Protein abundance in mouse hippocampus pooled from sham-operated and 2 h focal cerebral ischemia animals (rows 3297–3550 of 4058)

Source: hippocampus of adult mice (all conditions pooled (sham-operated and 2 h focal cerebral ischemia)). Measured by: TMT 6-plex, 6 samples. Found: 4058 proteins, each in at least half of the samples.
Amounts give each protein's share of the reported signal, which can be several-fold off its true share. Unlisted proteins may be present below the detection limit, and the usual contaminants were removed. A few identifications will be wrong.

Immunoglobulin superfamily containing leucine-rich repeat protein 2 (Islr2): 24 ppm; Membrane-bound acylglycerophosphatidylinositol O-acyltransferase MBOAT7 (Mboat7): 24 ppm; Dephospho-CoA kinase domain-containing protein (Dcakd): 24 ppm; Protein arginine methyltransferase NDUFAF7, mitochondrial (Ndufaf7): 24 ppm; Methylmalonic aciduria type A homolog, mitochondrial (Mmaa): 24 ppm; NFX1-type zinc finger-containing protein 1 (Znfx1): 24 ppm; NudC domain-containing protein 2 (Nudcd2): 24 ppm; Endothelial differentiation-related factor 1 (Edf1): 24 ppm; Nucleolar protein 3 (Nol3): 24 ppm; B-cell lymphoma/leukemia 11B (Bcl11b): 24 ppm; Nucleobindin-2 (Nucb2): 24 ppm; Ubiquitin carboxyl-terminal hydrolase 19 (Usp19): 24 ppm; Small ribosomal subunit protein uS17m (Mrps17): 24 ppm; Armadillo repeat-containing protein 8 (Armc8): 24 ppm; SANT and BTB domain regulator of class switch recombination (Sanbr): 24 ppm; Solute carrier family 12 member 6 (Slc12a6): 24 ppm; Cohesin subunit SA-2 (Stag2): 23 ppm; Nuclear factor 1 B-type (Nfib): 23 ppm; Retinaldehyde-binding protein 1 (Rlbp1): 23 ppm.
Dual specificity tyrosine-phosphorylation-regulated kinase 1A (Dyrk1a/Dyrk1b): 23 ppm; Ubiquitin conjugation factor E4 A (Ube4a): 23 ppm; BLOC-1-related complex subunit 7 (Borcs7): 23 ppm; Serine/threonine-protein phosphatase CPPED1 (Cpped1): 23 ppm; Dolichyl-diphosphooligosaccharide--protein glycosyltransferase subunit TUSC3 (Tusc3): 23 ppm; TBC1 domain family member 17 (Tbc1d17): 23 ppm; Acyl-coenzyme A thioesterase MBLAC2 (Mblac2): 23 ppm; Protein MAL2 (Mal2): 23 ppm; Ceramide synthase 1 (Cers1): 23 ppm; Copper chaperone for superoxide dismutase (Ccs): 23 ppm; L-fucose kinase (Fcsk): 23 ppm; Hydroxymethylglutaryl-CoA synthase, mitochondrial (Hmgcs2): 23 ppm; Choline/ethanolamine kinase (Chkb): 23 ppm; U4/U6 small nuclear ribonucleoprotein Prp4 (Prpf4): 23 ppm; Protein farnesyltransferase subunit beta (Fntb): 23 ppm; Serine protease HTRA1 (Htra1): 23 ppm; Lysosomal protective protein (Ctsa): 23 ppm; Dapper homolog 3 (Dact3): 23 ppm; DnaJ homolog subfamily B member 12 (Dnajb12): 23 ppm.
Optic atrophy 3 protein homolog (Opa3): 23 ppm; Mapk-regulated corepressor-interacting protein 1 (Mcrip1): 23 ppm; Calcium-independent phospholipase A2-gamma (Pnpla8): 23 ppm; Podocalyxin (Podxl): 23 ppm; Tubulin alpha-8 chain (Tuba8): 23 ppm; 5'(3')-deoxyribonucleotidase, mitochondrial (Nt5m): 23 ppm; Uridine 5'-monophosphate synthase (Umps): 23 ppm; Rab11 family-interacting protein 2 (Rab11fip2): 22 ppm; Voltage-dependent L-type calcium channel subunit beta-2 (Cacnb2): 22 ppm; Protein kinase C and casein kinase II substrate protein 3 (Pacsin3): 22 ppm; Importin-4 (Ipo4): 22 ppm; Phosphatidylinositol 4-kinase type 2-alpha (Pi4k2a): 22 ppm; COMM domain-containing protein 9 (Commd9): 22 ppm; Exportin-5 (Xpo5): 22 ppm; 2-hydroxyacyl-CoA lyase 2 (Ilvbl): 22 ppm; Guanine nucleotide exchange protein SMCR8 (Smcr8): 22 ppm; Protein FAM13C (Fam13c): 22 ppm; Eukaryotic translation initiation factor 2A (Eif2a): 22 ppm; Transmembrane emp24 domain-containing protein 9 (Tmed9): 22 ppm.
Gamma-aminobutyric acid receptor subunit alpha-3 (Gabra3): 22 ppm; RNA-binding protein 12 (Rbm12): 22 ppm; Heat shock 70 kDa protein 13 (Hspa13): 22 ppm; RELT-like protein 2 (Rell2): 22 ppm; Probable cytosolic iron-sulfur protein assembly protein CIAO1 (Ciao1): 22 ppm; Large ribosomal subunit protein mL44 (Mrpl44): 22 ppm; Ras-specific guanine nucleotide-releasing factor 2 (Rasgrf2): 22 ppm; Golgin subfamily A member 3 (Golga3): 22 ppm; Dystrobrevin beta (Dtnb): 22 ppm; Polyisoprenoid diphosphate/phosphate phosphohydrolase PLPP6 (Plpp6): 22 ppm; PH and SEC7 domain-containing protein 2 (Psd2): 22 ppm; Volume-regulated anion channel subunit LRRC8C (Lrrc8c): 22 ppm; NAD(P)H oxidoreductase RTN4IP1, mitochondrial (Rtn4ip1): 22 ppm; Disintegrin and metalloproteinase domain-containing protein 10 (Adam10): 22 ppm; Multifunctional protein CAD (Cad): 22 ppm; GRB2-associated and regulator of MAPK protein (Garem1): 22 ppm; 1,4-alpha-glucan-branching enzyme (Gbe1): 22 ppm; Sulfide:quinone oxidoreductase, mitochondrial (Sqor): 22 ppm; Programmed cell death protein 10 (Pdcd10): 22 ppm.
Ubiquitin carboxyl-terminal hydrolase 24 (Usp24): 22 ppm; Spindlin-1 (Spin1): 22 ppm; Lysosomal-trafficking regulator (Lyst): 21 ppm; Oxygen-dependent coproporphyrinogen-III oxidase, mitochondrial (Cpox): 21 ppm; Cyclin-dependent kinase 17 (Cdk17): 21 ppm; 2-oxoisovalerate dehydrogenase subunit alpha, mitochondrial (Bckdha): 21 ppm; Diphosphomevalonate decarboxylase (Mvd): 21 ppm; Protein O-linked-mannose beta-1,4-N-acetylglucosaminyltransferase 2 (Pomgnt2): 21 ppm; Leucine-rich repeat and fibronectin type-III domain-containing protein 5 (Lrfn5): 21 ppm; DnaJ homolog subfamily C member 2 (Dnajc2): 21 ppm; Microtubule-associated serine/threonine-protein kinase 1 (Mast1): 21 ppm; Protein MTSS 2 (Mtss2): 21 ppm; CCR4-NOT transcription complex subunit 2 (Cnot2): 21 ppm; Translation initiation factor eIF2B subunit beta (Eif2b2): 21 ppm; N-alpha-acetyltransferase 10 (Naa10): 21 ppm; Aminopeptidase N (Anpep): 21 ppm; Neuropilin and tolloid-like protein 1 (Neto1): 21 ppm; Putative monooxygenase p33MONOX (P33monox): 21 ppm; Large ribosomal subunit protein bL9m (Mrpl9): 21 ppm.
Cleavage stimulation factor subunit 2 tau variant (Cstf2t): 21 ppm; Charged multivesicular body protein 6 (Chmp6): 21 ppm; Coiled-coil domain-containing protein 136 (Ccdc136): 21 ppm; RAB7A-interacting MON1-CCZ1 complex subunit 1 (Rimoc1): 21 ppm; G protein-activated inward rectifier potassium channel 1 (Kcnj3): 21 ppm; Rho-related GTP-binding protein RhoF (Rhof): 21 ppm; High mobility group protein B2 (Hmgb2): 21 ppm; Rho guanine nucleotide exchange factor 18 (Arhgef18): 21 ppm; Synaptosomal-associated protein 23 (Snap23): 21 ppm; Triokinase/FMN cyclase (Tkfc): 21 ppm; Caveolae-associated protein 1 (Cavin1): 21 ppm; Pre-mRNA-processing factor 17 (Cdc40): 21 ppm; Transportin-1 (Tnpo1): 21 ppm; Nuclear pore complex protein Nup214 (Nup214): 21 ppm; Proline-rich AKT1 substrate 1 (Akt1s1): 21 ppm; Rho GTPase-activating protein 12 (Arhgap12): 21 ppm; Spondin-1 (Spon1): 20 ppm; YTH domain-containing family protein 2 (Ythdf2): 20 ppm; Cyclin-dependent kinase 18 (Cdk18): 20 ppm.
Prominin-1 (Prom1): 20 ppm; Choline-phosphate cytidylyltransferase A (Pcyt1a): 20 ppm; Brain mitochondrial carrier protein 1 (Slc25a14/Slc25a30): 20 ppm; Phosphatidylinositol 4,5-bisphosphate 3-kinase catalytic subunit beta isoform (Pik3cb): 20 ppm; Superkiller complex protein 8 (Skic8): 20 ppm; ELAV-like protein 3 (Elavl3): 20 ppm; LETM1 domain-containing protein 1 (Letmd1): 20 ppm; Desmin (Des): 20 ppm; N-acetylglucosamine-6-sulfatase (Gns): 20 ppm; Phospholipid phosphatase-related protein type 3 (Plppr3): 20 ppm; Complement C3 (C3): 20 ppm; G-protein coupled receptor 37-like 1 (Gpr37l1): 20 ppm; MYG1 exonuclease (Myg1): 20 ppm; Cystine/glutamate transporter (Slc7a11): 20 ppm; U4/U6 small nuclear ribonucleoprotein Prp31 (Prpf31): 20 ppm; Neuroendocrine protein 7B2 (Scg5): 20 ppm; Pyruvate dehydrogenase phosphatase regulatory subunit, mitochondrial (Pdpr): 20 ppm; Signal recognition particle receptor subunit beta (Srprb): 20 ppm; Ceramide transfer protein (Cert1): 20 ppm.
Proliferating cell nuclear antigen (Pcna): 20 ppm; Hsp90 co-chaperone Cdc37-like 1 (Cdc37l1): 20 ppm; AP-3 complex subunit mu-1 (Ap3m1): 20 ppm; Thyroid hormone receptor alpha (Thra): 20 ppm; Leucine-rich repeat-containing protein 4C (Lrrc4c): 20 ppm; BH3-interacting domain death agonist (Bid): 20 ppm; Aromatic-L-amino-acid decarboxylase (Ddc): 20 ppm; Adipocyte-related X-chromosome expressed sequence 2 (Arxes2/Arxes1): 20 ppm; FACT complex subunit SPT16 (Supt16h): 20 ppm; Immunoglobulin superfamily member 3 (Igsf3): 20 ppm; Phosphatidate cytidylyltransferase 1 (Cds1): 20 ppm; Etoposide-induced protein 2.4 (Ei24): 20 ppm; Calmin (Clmn): 20 ppm; Bromodomain-containing protein 4 (Brd4): 20 ppm; Methyltransferase-like 26 (Mettl26): 20 ppm; ELAV-like protein 4 (Elavl4): 20 ppm; RNA-binding protein FXR1 (Fxr1): 20 ppm; Inner nuclear membrane protein Man1 (Lemd3): 20 ppm; Calcium/calmodulin-dependent protein kinase II inhibitor 1 (Camk2n1): 20 ppm.
Potassium voltage-gated channel subfamily A member 4 (Kcna4): 19 ppm; PRA1 family protein 2 (Praf2): 19 ppm; Cartilage acidic protein 1 (Crtac1): 19 ppm; DnaJ homolog subfamily C member 3 (Dnajc3): 19 ppm; DnaJ homolog subfamily C member 10 (Dnajc10): 19 ppm; AP-1 complex subunit sigma-2 (Ap1s2): 19 ppm; SLIT and NTRK-like protein 3 (Slitrk3): 19 ppm; FACT complex subunit SSRP1 (Ssrp1): 19 ppm; Calcium load-activated calcium channel (Tmco1): 19 ppm; Cytochrome c oxidase subunit 1 (Mtco1): 19 ppm; Rab GTPase-activating protein 1-like (Rabgap1l): 19 ppm; Protein farnesyltransferase/geranylgeranyltransferase type-1 subunit alpha (Fnta): 19 ppm; Cytokine-like nuclear factor N-PAC (Glyr1): 19 ppm; Enhancer of mRNA-decapping protein 3 (Edc3): 19 ppm; Ankyrin repeat and MYND domain-containing protein 2 (Ankmy2): 19 ppm; Coiled-coil domain-containing protein 25 (Ccdc25): 19 ppm; ATP-binding cassette sub-family F member 3 (Abcf3): 19 ppm; Armadillo-like helical domain-containing protein 3 (Armh3): 19 ppm; Lysosomal cobalamin transport escort protein LMBD1 (Lmbrd1): 19 ppm.
Phosphatidylinositol-3-phosphate phosphatase MTMR7 (Mtmr7): 19 ppm; Voltage-dependent calcium channel gamma-3 subunit (Cacng3): 19 ppm; Large ribosomal subunit protein uL4m (Mrpl4): 19 ppm; TBC1 domain family member 9B (Tbc1d9b): 19 ppm; Vam6/Vps39-like protein (Vps39): 19 ppm; 3-oxoacyl-[acyl-carrier-protein] synthase, mitochondrial (Oxsm): 19 ppm; Tubulin-specific chaperone cofactor E-like protein (Tbcel): 19 ppm; Trans-1,2-dihydrobenzene-1,2-diol dehydrogenase (Dhdh): 19 ppm; Tetratricopeptide repeat protein 27 (Ttc27): 19 ppm; Nuclear pore complex protein Nup98-Nup96 (Nup98): 19 ppm; RNA cytosine C(5)-methyltransferase NSUN2 (Nsun2): 19 ppm; Mitogen-activated protein kinase kinase kinase kinase 3 (Map4k3): 19 ppm; Protein FAM241B (Fam241b): 19 ppm; Potassium voltage-gated channel subfamily A member 6 (Kcna6): 19 ppm; SEC14 domain and spectrin repeat-containing protein 1 (Sestd1): 19 ppm; Phospholipid-transporting ATPase IB (Atp8a2): 18 ppm; Phosphopentomutase (Pgm2): 18 ppm; Sodium-dependent phosphate transporter 1 (Slc20a1): 18 ppm; Apoptosis-stimulating of p53 protein 1 (Ppp1r13b): 18 ppm.
Sodium channel protein type 8 subunit alpha (Scn8a): 18 ppm; Isochorismatase domain-containing protein 1 (Isoc1): 18 ppm; Ubiquitin-like domain-containing CTD phosphatase 1 (Ublcp1): 18 ppm; N-alpha-acetyltransferase 35, NatC auxiliary subunit (Naa35): 18 ppm; IgLON family member 5 (Iglon5): 18 ppm; Regulation of nuclear pre-mRNA domain-containing protein 1A (Rprd1a): 18 ppm; Protein FAM107B (Fam107b): 18 ppm; Protein TMED8 (Tmed8): 18 ppm; N-acylethanolamine-hydrolyzing acid amidase (Naaa): 18 ppm; Probable cysteine--tRNA ligase, mitochondrial (Cars2): 18 ppm; Alpha-mannosidase 2C1 (Man2c1): 18 ppm; Ubiquitin carboxyl-terminal hydrolase 30 (Usp30): 18 ppm; Large ribosomal subunit protein mL50 (Mrpl50): 18 ppm; Charged multivesicular body protein 1a (Chmp1a): 18 ppm; PILR alpha-associated neural protein (Pianp): 18 ppm; Glutamate receptor ionotropic, kainate 2 (Grik2): 18 ppm; Protein SCO1 homolog, mitochondrial (Sco1): 18 ppm; Cytochrome P450 2D11 (Cyp2d11/Cyp2d10/Cyp2d9): 18 ppm; Phosphatidylserine decarboxylase proenzyme, mitochondrial (Pisd): 17 ppm.
Muscarinic acetylcholine receptor M1 (Chrm1): 17 ppm; Arginine and glutamate-rich protein 1 (Arglu1): 17 ppm; Glutaredoxin-2, mitochondrial (Glrx2): 17 ppm; Ribose-phosphate pyrophosphokinase 2 (Prps2): 17 ppm; Lysosome-associated membrane glycoprotein 2 (Lamp2): 17 ppm; Sequestosome-1 (Sqstm1): 17 ppm; Probable arginine--tRNA ligase, mitochondrial (Rars2): 17 ppm; Protein adenylyltransferase SelO, mitochondrial (Selenoo): 17 ppm; Carbonic anhydrase 1 (Ca1): 17 ppm; Capping protein-inhibiting regulator of actin dynamics (Cracd): 17 ppm; RNA-binding protein Raly (Raly): 17 ppm; Large ribosomal subunit protein mL49 (Mrpl49): 17 ppm; General transcription factor IIF subunit 1 (Gtf2f1): 17 ppm; GTP-binding protein REM 2 (Rem2): 17 ppm; Paxillin (Pxn): 17 ppm; Protein unc-119 homolog A (Unc119): 17 ppm; Cyclin-dependent kinase 16 (Cdk16): 17 ppm; Proenkephalin-A (Penk): 17 ppm; Large ribosomal subunit protein eL38 (Rpl38): 17 ppm.
Rho family-interacting cell polarization regulator 2 (Ripor2): 17 ppm; Protein pelota homolog (Pelo): 17 ppm; Laminin subunit alpha-1 (Lama1): 17 ppm; Adenylate cyclase type 8 (Adcy8): 17 ppm; Syntaxin-8 (Stx8): 17 ppm; Large ribosomal subunit protein eL36 (Rpl36): 17 ppm; Uridine-cytidine kinase-like 1 (Uckl1): 17 ppm; Trafficking protein particle complex subunit 4 (Trappc4): 17 ppm; Alpha-aminoadipic semialdehyde synthase, mitochondrial (Aass): 17 ppm; Chaperone Ric-8A (Ric8a): 17 ppm; Claudin domain-containing protein 1 (Cldnd1): 17 ppm; RNA-binding protein FXR2 (Fxr2): 17 ppm; Noelin-2 (Olfm2): 17 ppm; Mechanosensitive cation channel TMEM63B (Tmem63b): 17 ppm; Zinc transporter ZIP6 (Slc39a6): 17 ppm; Fructose-2,6-bisphosphatase TIGAR (Tigar): 17 ppm; DENN domain-containing protein 10 (Dennd10): 17 ppm; Sorting nexin-17 (Snx17): 17 ppm; Progranulin (Grn): 16 ppm.
Cerebellin-4 (Cbln4): 16 ppm; Tyrosine-protein kinase CSK (Csk): 16 ppm; Ras-related protein R-Ras (Rras): 16 ppm; 2-oxoisovalerate dehydrogenase subunit beta, mitochondrial (Bckdhb): 16 ppm; H/ACA ribonucleoprotein complex subunit DKC1 (Dkc1): 16 ppm; Thymosin beta-4 (Tmsb4x): 16 ppm; Basal cell adhesion molecule (Bcam): 16 ppm.